== NT5C1A 5'-nucleotidase, cytosolic IA in Sus scrofa ==

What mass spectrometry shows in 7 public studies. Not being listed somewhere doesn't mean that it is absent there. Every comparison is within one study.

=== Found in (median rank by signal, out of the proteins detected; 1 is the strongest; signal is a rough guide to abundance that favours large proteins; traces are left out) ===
  right ventricle — rank 420 of 5000 (1 study)
  left ventricle — rank 540 of 5000 (1 study)
  right atrium — rank 670 of 5200 (1 study)
  left atrium — rank 690 of 5200 (1 study)
  heart left ventricle — rank 550 of 2400 (2 studies, 480 to 620)
  skeletal muscle — rank 1200 of 3000 (1 study)
  heart — rank 1200 of 2400 (1 study)
  longissimus dorsi muscle — rank 3100 of 5100 (1 study)

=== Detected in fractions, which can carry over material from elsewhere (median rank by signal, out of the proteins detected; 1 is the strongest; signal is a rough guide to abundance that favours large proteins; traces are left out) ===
  heart, extracellular matrix — rank 140 of 530 (1 study)

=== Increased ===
  longissimus dorsi muscle of large-body Lijiang pigs; 6 months vs 0 months old, large-body Lijiang pigs: 6.9-fold (n=3)
  longissimus dorsi muscle of small-body Lijiang pigs; 6 months vs 0 months old, small-body Lijiang pigs: 1.7-fold (n=3)

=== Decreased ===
  skeletal muscle (tibialis cranialis) of 3.5-month-old pigs; Duchenne muscular dystrophy model (DMD exon 52 deletion) vs wild type: 2.4-fold (n=3)